# CFAP157 (Cilia- and flagella-associated protein 157), Homo sapiens [Q5JU67]

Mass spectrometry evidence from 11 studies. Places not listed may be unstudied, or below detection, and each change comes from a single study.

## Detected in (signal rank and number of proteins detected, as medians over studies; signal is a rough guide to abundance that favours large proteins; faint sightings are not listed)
- sperm  no. 1500 of 5000 (5 studies, 1000 to 2800)
- nasal epithelium ALI culture  no. 2000 of 4300 (1 study)
- nasal epithelium ALI culture (Homo sapiens with Severe acute respiratory syndrome coronavirus 2)  no. 2000 of 4300 (1 study)
- bronchoalveolar lavage fluid  no. 2300 of 4600 (1 study)
- honeycomb cyst airway  no. 2200 of 3500 (1 study)
- NCI-H2030 cells  no. 4300 of 6200 (1 study)
- SK-MEL-2 cells  no. 4500 of 6600 (1 study)
- induced pluripotent stem cells  no. 4900 of 7300 (1 study)

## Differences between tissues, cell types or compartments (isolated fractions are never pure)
- FOXJ1-positive vs FOXJ1-negative epithelium [laser-microdissected epithelial cells from human fallopian tube lesions and high-grade serous carcinoma]: 2.3× higher (n=25)